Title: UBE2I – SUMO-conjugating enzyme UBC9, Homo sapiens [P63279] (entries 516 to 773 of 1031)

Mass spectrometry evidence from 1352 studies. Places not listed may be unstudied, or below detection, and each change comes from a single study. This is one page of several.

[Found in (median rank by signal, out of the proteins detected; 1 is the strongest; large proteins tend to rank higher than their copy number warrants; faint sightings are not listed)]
H9 embryonic stem cells | rank 1300 of 4600 (1 study)
intrahepatic cholangiocarcinoma cell lines | rank 960 of 2700 (1 study)
amniotic fluid cells | rank 970 of 2700 (1 study)
T2 cells | rank 1300 of 4700 (1 study)
HFFF-TERT fibroblasts | rank 1500 of 6900 (2 studies, 920 to 2200)
HFFF2 cells (Homo sapiens with Human betaherpesvirus 5) | rank 1500 of 6800 (1 study)
SUIT-2 cells | rank 900 of 2300 (2 studies, 820 to 970)
HLE-B3 cells | rank 1300 of 4600 (1 study)
iPSC-derived neural cells | rank 1700 of 8300 (1 study)
bone marrow mesenchymal stromal cells | rank 1300 of 4800 (2 studies, 1100 to 1500)
RMG-1 cells | rank 950 of 2500 (1 study)
Caki-1 cells | rank 880 of 2200 (3 studies, 710 to 1300)
HFFF-TERT fibroblasts (Homo sapiens with Vaccinia virus) | rank 1600 of 6900 (2 studies, 1000 to 2100)
astrocytes (Homo sapiens with Severe acute respiratory syndrome coronavirus 2) | rank 1400 of 5600 (1 study)
gingival crevicular fluid | rank 560 of 880 (1 study)
transplanted colon organoids | rank 1300 of 4700 (1 study)
breast | rank 1200 of 4200 (4 studies, 890 to 1800)
lymphoblastoid cells | rank 1200 of 3600 (2 studies, 960 to 1300)
451Lu cells | rank 1200 of 4000 (1 study)
bone marrow leukemic blasts | rank 900 of 2200 (1 study)
hepatocyte-like cells | rank 1100 of 3300 (1 study)
JJN-3 cells | rank 1800 of 8400 (1 study)
UMRC-2 cells | rank 950 of 2400 (1 study)
RH36 cells | rank 1300 of 4300 (1 study)
vertebra bone marrow | rank 1400 of 5400 (1 study)
THP-1 macrophages (Homo sapiens with Vaccinia virus) | rank 1600 of 7200 (1 study)
H1944 cells | rank 1000 of 2700 (1 study)
anus | rank 980 of 2600 (1 study)
aortic valve | rank 1200 of 3800 (1 study)
prostate | rank 980 of 2500 (3 studies, 940 to 1900)
HFFF2 cells | rank 1600 of 6700 (1 study)
C3A cells | rank 1100 of 3400 (1 study)
SF188 cells | rank 1000 of 2800 (1 study)
GP2d cells | rank 1500 of 6200 (1 study)
trophoblast stem cells | rank 1400 of 5200 (2 studies, 320 to 2500)
monocyte-derived mature dendritic cells (Homo sapiens with Human alphaherpesvirus 2) | rank 1200 of 3900 (1 study)
cartilage chondrocytes | rank 1100 of 3100 (1 study)
LN-229 cells | rank 1000 of 2900 (1 study)
HSMM-C3 cells | rank 1300 of 4100 (1 study)
SNU-C5 cells (Homo sapiens with Escherichia coli) | rank 1900 of 9100 (1 study)
HFF-1 cells (Homo sapiens with Monkeypox virus) | rank 1100 of 3000 (1 study)
dorsolateral prefrontal cortex | rank 1100 of 2800 (1 study)
skeletal muscle organoids | rank 600 of 920 (1 study)
H4 cells | rank 1400 of 5100 (1 study)
limbal epithelial stem cells | rank 1300 of 4100 (1 study)
H1975 cells | rank 1100 of 3000 (1 study)
COR-L24 cells | rank 1800 of 8500 (1 study)
internal thoracic artery endothelial cells | rank 1100 of 3000 (1 study)
SNU-C5 cells | rank 1800 of 8000 (1 study)
interventricular septum | rank 1500 of 5400 (1 study)
cortical neurons | rank 940 of 2200 (1 study)
ovarian carcinoma | rank 1300 of 4400 (1 study)
CHLA-266 cells | rank 1100 of 2700 (1 study)
endothelial cells | rank 1000 of 2700 (2 studies, 330 to 1800)
skin | rank 1200 of 3600 (8 studies, middle half 1100 to 1500)
dermal interstitial fluid | rank 730 of 1300 (1 study)
pancreatic stroma | rank 1500 of 5300 (1 study)
bronchoalveolar lavage fluid | rank 910 of 2000 (3 studies, 630 to 3100)
Huh-7 Lunet cells | rank 1100 of 2700 (1 study)
KMS-34 cells | rank 1400 of 4700 (1 study)
coronary artery smooth muscle cells | rank 1200 of 3600 (2 studies, 1000 to 1400)
embryo | rank 720 of 1200 (1 study)
type 1 skeletal muscle fibers | rank 910 of 1900 (1 study)
MCF7 and T47D cells | rank 1800 of 7400 (1 study)
nasal epithelium ALI culture (Homo sapiens with Severe acute respiratory syndrome coronavirus 2) | rank 1400 of 4300 (1 study)
meibomian gland carcinoma cells | rank 1300 of 3800 (1 study)
H226 cells | rank 1200 of 3100 (1 study)
nasal epithelium ALI culture | rank 1400 of 4300 (1 study)
colon mucosa | rank 1300 of 3700 (4 studies, 740 to 2800)
tumor pericytes | rank 1600 of 5600 (1 study)
hepatic stellate cells | rank 1700 of 6400 (1 study)
GSC456 glioblastoma stem cells | rank 1800 of 7000 (1 study)
bronchial epithelial cells | rank 1400 of 4600 (2 studies, 920 to 2000)
CFPAC-1 cells | rank 1000 of 2200 (2 studies, 880 to 1100)
Ishikawa cells | rank 1600 of 5400 (2 studies, 1500 to 1600)
trophectoderm stem cells | rank 1200 of 3000 (1 study)
monocyte-derived macrophages | rank 1300 of 3400 (9 studies, middle half 1100 to 1400)
brown adipocytes | rank 1200 of 3100 (1 study)
drain fluid | rank 830 of 1500 (1 study)
surgical drain fluid | rank 890 of 1700 (1 study)
sputum | rank 1000 of 2200 (2 studies, 990 to 1100)
colorectal adenoma | rank 1600 of 5200 (2 studies, 1400 to 1700)
A549-hACE2 cells (Homo sapiens with Severe acute respiratory syndrome coronavirus 2) | rank 1800 of 6700 (1 study)
RERF-LC-KJ cells | rank 1200 of 3300 (1 study)
A549-hACE2 cells | rank 1800 of 6700 (1 study)
H1792 cells | rank 1200 of 2900 (1 study)
fibroblasts (Homo sapiens with Murine respirovirus) | rank 1900 of 7300 (1 study)
osteosarcoma cells | rank 1900 of 7100 (1 study)
A549 cells (Homo sapiens with Human adenovirus C serotype 5) | rank 1700 of 5600 (1 study)
H4 neuroglioma cells | rank 1300 of 3500 (1 study)
neuroepithelial stem cells | rank 1300 of 3200 (1 study)
lung | rank 1200 of 3100 (5 studies, 520 to 1700)
monocytes | rank 1200 of 2900 (4 studies, 580 to 1500)
endometrial organoids | rank 730 of 1100 (1 study)
Hs 766T cells | rank 1100 of 2400 (2 studies, 820 to 1400)
uterine fluid | rank 1100 of 2400 (1 study)
colon | rank 1500 of 4300 (5 studies, 1200 to 1700)
C-33 A cells | rank 840 of 1400 (1 study)
cerebellum | rank 1400 of 3700 (5 studies, 920 to 1900)
H1688 cells | rank 1100 of 2200 (1 study)
thrombus | rank 1100 of 2300 (1 study)
adrenal gland | rank 1800 of 6300 (3 studies, 1600 to 3400)
brain | rank 1600 of 5100 (3 studies, 680 to 2700)
meninges | rank 1200 of 2800 (2 studies)
placental villi (Homo sapiens with Zika virus) | rank 1300 of 3200 (1 study)
ovarian clear cell carcinoma cells | rank 1800 of 6100 (1 study)
U1 cells (Homo sapiens with Human immunodeficiency virus 1) | rank 1900 of 6400 (1 study)
Hs 578T cells | rank 1800 of 5600 (2 studies, 910 to 2600)
LNCaP-abl cells | rank 1000 of 1900 (1 study)
OE19 cells | rank 1300 of 3200 (1 study)
NCI-H929 cells | rank 2200 of 8500 (1 study)
middle temporal gyrus | rank 1300 of 3200 (1 study)
SCC61 cells | rank 1400 of 3300 (1 study)
cortical organoids | rank 1600 of 4900 (4 studies, 430 to 2100)
liver | rank 1600 of 4800 (17 studies, middle half 1300 to 2300)
giant cell tumor of bone cells | rank 2000 of 7000 (1 study)
pancreatic tumor | rank 1200 of 2600 (3 studies, 930 to 1300)
adipose-derived stem cells | rank 1300 of 3100 (1 study)
kidney tubular epithelial cells | rank 2300 of 9200 (1 study)
endometrial stromal cells | rank 850 of 1300 (1 study)
epithelial cells | rank 1300 of 2900 (1 study)
nasal mucosa | rank 1500 of 4000 (1 study)
Patu-T cells | rank 1300 of 2800 (1 study)
skeletal muscle | rank 1200 of 2600 (12 studies, middle half 1000 to 1400)
luminal progenitor cells | rank 1900 of 5800 (1 study)
bladder cancer cell lines | rank 1700 of 4900 (1 study)
iPSC-derived retinal pigment epithelium | rank 2100 of 7600 (1 study)
ileum | rank 1500 of 3500 (1 study)
muscle-tendon tissue | rank 1400 of 3000 (1 study)
placental villi | rank 1400 of 3200 (1 study)
lymph node | rank 1100 of 2000 (1 study)
glioblastoma primary cells | rank 1400 of 3200 (1 study)
cytotrophoblast progenitor cells | rank 1300 of 2900 (1 study)
sensorimotor cortex | rank 1400 of 3200 (1 study)
SW1710 cells | rank 1300 of 2500 (1 study)
iPSC-derived neural stem cells | rank 970 of 1500 (1 study)
glioblastoma tumor | rank 1400 of 3100 (1 study)
BPH1 cells | rank 1000 of 1600 (1 study)
ascending colon | rank 1200 of 2300 (1 study)
HPDE cells | rank 1300 of 2500 (1 study)
monocytes (Homo sapiens with Zika virus) | rank 1400 of 2800 (1 study)
epidermis | rank 1300 of 2600 (1 study)
frontal cortex | rank 1500 of 3700 (5 studies, 590 to 2200)
tear fluid | rank 1400 of 3100 (4 studies, 1200 to 1500)
circulating osteoprogenitor cells | rank 1400 of 2900 (1 study)
pancreatic tumor stroma | rank 1100 of 1900 (1 study)
left ventricle | rank 1800 of 5000 (5 studies, 800 to 1900)
bone marrow plasma cells | rank 1800 of 4900 (2 studies, 1600 to 2100)
white matter | rank 1900 of 5200 (2 studies, 1400 to 2400)
midbrain organoids | rank 1300 of 2500 (1 study)
SUIT-2.028 cells | rank 1100 of 1700 (1 study)
infrarenal aorta | rank 1300 of 2300 (1 study)
H292 cells | rank 1100 of 1700 (1 study)
kidney | rank 1500 of 3100 (6 studies, 1200 to 2300)
macrophages | rank 1600 of 3900 (1 study)
high-grade glioma | rank 1800 of 4600 (1 study)
iPSC-derived neural stem cells (Homo sapiens with Dengue virus) | rank 1000 of 1500 (1 study)
RT-112 cells | rank 1300 of 2600 (2 studies, 1000 to 1700)
platelets | rank 1600 of 3800 (2 studies, 950 to 2300)
mammary epithelial and breast cancer cell lines | rank 1800 of 4300 (1 study)
MKN cells | rank 1300 of 2200 (1 study)
PL45 cells | rank 1300 of 2500 (1 study)
PEO1 cells | rank 2100 of 6300 (1 study)
SW480 and SW620 cells | rank 1600 of 3700 (1 study)
pancreatic β-like cell spheroids | rank 1300 of 2400 (1 study)
HFE145 cells | rank 1300 of 2400 (1 study)
PC-3 and PC-3M cells | rank 1400 of 2600 (1 study)
OV231 cells | rank 2300 of 7200 (1 study)
SNU-423 cells | rank 2200 of 6600 (1 study)
alveolar type 2 epithelial cells | rank 1400 of 2600 (1 study)
NUGC-4 cells | rank 1300 of 2300 (1 study)
urothelial tumoroids | rank 1700 of 3800 (1 study)
HFE cells | rank 1100 of 1700 (1 study)
HFFF-TERT fibroblasts (Homo sapiens with Human betaherpesvirus 5) | rank 2300 of 7000 (2 studies, 1100 to 3500)
QH cells | rank 1600 of 3500 (1 study)
heart left ventricle | rank 2000 of 5500 (3 studies, 1900 to 2500)
92-1 cells | rank 1500 of 2900 (1 study)
cerebral cortex | rank 2100 of 5500 (4 studies, 1300 to 2500)
iris | rank 1500 of 2800 (1 study)
Purkinje cells | rank 1600 of 3400 (1 study)
naive pluripotent stem cells | rank 1900 of 4300 (1 study)
1BR3-hTERT cells | rank 2500 of 7400 (1 study)
right atrial appendage | rank 1800 of 3900 (1 study)
occipital cortex | rank 1800 of 3800 (1 study)
left atrium | rank 2100 of 5300 (1 study)
prefrontal cortex | rank 2000 of 5100 (2 studies, 970 to 3100)
skeletal muscle fibers | rank 1400 of 2300 (4 studies, 1100 to 2200)
heart | rank 1900 of 4300 (2 studies, 1600 to 2200)
OMM2.3 cells | rank 1700 of 3300 (1 study)
thyroid | rank 1300 of 1900 (2 studies, 1200 to 1400)
synovial membrane | rank 2400 of 7000 (1 study)
pancreatic tumor epithelium | rank 1600 of 3200 (1 study)
exocrine pancreas parenchyma | rank 1400 of 2500 (1 study)
hepatocyte spheroids | rank 1700 of 3200 (3 studies, 1500 to 2100)
monocyte-derived dendritic cells | rank 1300 of 2100 (1 study)
pancreas | rank 1700 of 3600 (6 studies, 1100 to 2200)
MKN45 cells | rank 1400 of 2400 (1 study)
hTERT RPE-1 cells | rank 2500 of 7100 (3 studies, 980 to 2500)
seminal vesicle | rank 1300 of 1800 (1 study)
MCF7-TR cells | rank 1700 of 3100 (1 study)
D283 Med cells | rank 2900 of 9600 (1 study)
Hep3B2.1-7 cells | rank 2400 of 6600 (1 study)
bone marrow mesenchymal stem cells | rank 2200 of 5500 (2 studies, 1800 to 2600)
intestine | rank 1400 of 2200 (1 study)
urothelial tumor cells | rank 1900 of 3700 (1 study)
adipocytes | rank 1900 of 3700 (2 studies, 1700 to 2000)
KBM-7 cells | rank 2600 of 7500 (1 study)
primary hepatocytes | rank 2200 of 5400 (2 studies, 1600 to 2900)
breast cell lines | rank 1500 of 2300 (1 study)
NCI-H838 cells | rank 1700 of 3100 (1 study)
colon goblet cells | rank 2600 of 6800 (1 study)
right atrium | rank 2300 of 5200 (2 studies, 1800 to 2800)
visceral adipose tissue | rank 1600 of 2400 (2 studies, 1500 to 1600)
skeletal muscle myotubes | rank 1900 of 3400 (2 studies, 1700 to 2100)
cardiac microtissue | rank 1900 of 3300 (1 study)
myoblasts | rank 1900 of 3400 (1 study)
kidney tubules | rank 2300 of 5000 (1 study)
testis | rank 2500 of 5700 (1 study)
hippocampus | rank 2200 of 4500 (2 studies, 2100 to 2200)
ReN-derived astrocytes | rank 1600 of 2300 (1 study)
differentiated neurons | rank 1900 of 3200 (1 study)
hepatocytes | rank 2000 of 3500 (7 studies, 1500 to 2600)
carotid atherosclerotic plaque | rank 2200 of 4400 (1 study)
myocardium | rank 1800 of 2800 (1 study)
bone marrow stromal stem cells | rank 2000 of 3700 (1 study)
HepaRG cells | rank 1600 of 2400 (1 study)
kidney cortex | rank 2700 of 6200 (1 study)
colon submucosa/wall | rank 1900 of 3000 (1 study)
craniopharyngioma | rank 2100 of 3600 (1 study)
N/TERT-1 keratinocytes | rank 2900 of 6900 (1 study)
brainstem | rank 2200 of 4000 (1 study)
liver spheroids | rank 2700 of 5900 (1 study)
temporal artery | rank 2200 of 4200 (1 study)
fibroblastic foci | rank 1800 of 2700 (1 study)
HCCLM3 cells | rank 2700 of 5800 (1 study)
osteoblasts | rank 3000 of 7100 (1 study)
proximal tubular epithelial cells | rank 2900 of 6400 (1 study)
dentate gyrus | rank 2500 of 4900 (1 study)
olfactory mucosa | rank 2100 of 3300 (1 study)
occipital artery | rank 2300 of 4200 (1 study)
blood platelets | rank 2000 of 3000 (2 studies, 1200 to 2800)
honeycomb cyst airway | rank 2200 of 3500 (1 study)
placenta barrier model | rank 3100 of 7000 (1 study)
TIG-3 cells | rank 3100 of 6700 (1 study)
olfactory bulb | rank 2200 of 3300 (1 study)
embryoid bodies | rank 3300 of 7200 (1 study)
LM2 cells | rank 3300 of 7400 (1 study)
thoracic aorta | rank 3500 of 6800 (1 study)
kidney tubulointerstitium | rank 3600 of 6800 (1 study)
mesangial cells | rank 3600 of 6800 (1 study)
patient-derived tumoroids | rank 3600 of 6600 (1 study)
pleura | rank 3400 of 5500 (1 study)
temporal cortex | rank 3100 of 4800 (2 studies, 2700 to 3500)
metastatic pancreatic ductal adenocarcinoma tumor | rank 4100 of 7000 (1 study)

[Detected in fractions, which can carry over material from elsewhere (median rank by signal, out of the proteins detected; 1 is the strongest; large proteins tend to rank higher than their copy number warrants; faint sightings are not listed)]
LS1034 cells, culture medium | rank 180 of 5700 (1 study)
Man-13 embryonic stem cells, culture medium | rank 150 of 2300 (1 study)
SW480 cells, culture medium | rank 220 of 3700 (2 studies, 110 to 330)
pancreatic ductal adenocarcinoma cells, secretome | rank 240 of 3100 (1 study)